## Nat8f7 (N-acetyltransferase family 8 member 7), Mus musculus [E0CYR6]

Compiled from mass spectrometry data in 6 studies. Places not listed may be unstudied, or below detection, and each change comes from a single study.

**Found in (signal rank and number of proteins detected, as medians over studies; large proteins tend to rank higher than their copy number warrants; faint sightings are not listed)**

* kidney tubules [#500 of 6600 (1 study)]

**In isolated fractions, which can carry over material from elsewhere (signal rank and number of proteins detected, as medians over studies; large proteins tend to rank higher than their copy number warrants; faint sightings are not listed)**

* kidney, integral membranes [#500 of 1700 (1 study)]

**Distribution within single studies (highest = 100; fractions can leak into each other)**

* kidney 100, liver 19, brain 14

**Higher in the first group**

* HCC recurrence vs no recurrence — distant normal liver tissue of mice with hepatocellular carcinoma — 1.9-fold (n=7)

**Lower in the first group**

* DEN-induced tumor vs saline-treated liver — mitochondria isolated from liver of adult C3H/HeJ mice — 14-fold (n=8)
* DEN-induced tumor vs nontumor tissue of DEN-treated mice — mitochondria isolated from liver of adult C3H/HeJ mice — 3.8-fold (n=9)
* high-fat diet vs normal chow diet — liver of mice — 8.7-fold (n=8)

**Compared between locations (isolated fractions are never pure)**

* kidney vs brain — Mus musculus — 7.1-fold higher (n=2)
* liver vs brain — Mus musculus — 1.3-fold higher (n=2)